## Oligopeptide ABC transporter, ATP-binding protein (oppD), Staphylococcus aureus

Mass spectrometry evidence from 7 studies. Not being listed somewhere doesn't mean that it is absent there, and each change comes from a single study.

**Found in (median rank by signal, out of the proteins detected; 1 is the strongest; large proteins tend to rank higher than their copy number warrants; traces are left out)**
• cultured cells; no. 800 of 1400 (6 studies, 270 to 1200)

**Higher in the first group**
• cells of Staphylococcus aureus USA300 LAC grown in TSB | 16 h vs 3 h of growth | 1.8x (n=4)
• secreted proteins from Staphylococcus aureus USA300 LAC cultures grown in TSB | 16 h vs 3 h of growth | 2.2x (n=4)
• Staphylococcus aureus USA300 JE2 cultures in BHI broth | cefazolin (16 µg/mL) vs untreated | 3.2x (n=3)

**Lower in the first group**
• Staphylococcus aureus Newman cells recovered from titanium discs after 24 h | nanopillar surface NW-850-5 vs smooth titanium control surface | 3.1x (n=3)
• S. aureus Newman cultured in TSB | crizotinib (0.5x MIC, 2 h) vs untreated | 11x (n=3)
• Staphylococcus aureus USA300 Lac (JE2) cells | 6 µM L15 (5 h) vs DMSO | 3x (n=4)